Title: Akkermansia muciniphila Amuc_0531 (GreA/GreB family elongation factor)

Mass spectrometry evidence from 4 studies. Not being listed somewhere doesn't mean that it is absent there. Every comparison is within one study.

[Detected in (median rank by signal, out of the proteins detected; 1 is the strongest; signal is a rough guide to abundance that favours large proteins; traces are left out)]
- cultured cells	no. 160 of 1100 (2 studies, 86 to 230)
- feces (Mus musculus with Bacteroides caecimuris with Akkermansia muciniphila)	no. 1900 of 3900 (1 study)

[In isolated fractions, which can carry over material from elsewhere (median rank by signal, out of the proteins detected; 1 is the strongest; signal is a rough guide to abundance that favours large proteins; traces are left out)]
- cultured cells, extracellular vesicles	no. 83 of 1200 (1 study)

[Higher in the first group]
- feces of gnotobiotic mice colonized with Bacteroides caecimuris | added Akkermansia muciniphila vs Bacteroides caecimuris alone, in control mice | quantified only in wild type, +Akkermansia (n=6)
- feces of gnotobiotic mice colonized with Bacteroides caecimuris | added Akkermansia muciniphila vs Bacteroides caecimuris alone, in Hsp60-deleted mice | quantified only in Hsp60 deletion, +Akkermansia (n=6)

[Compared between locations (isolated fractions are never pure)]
- secreted fractions of Akkermansia muciniphila culture medium | extracellular vesicles vs EV-free supernatant | 3.3-fold higher (n=3)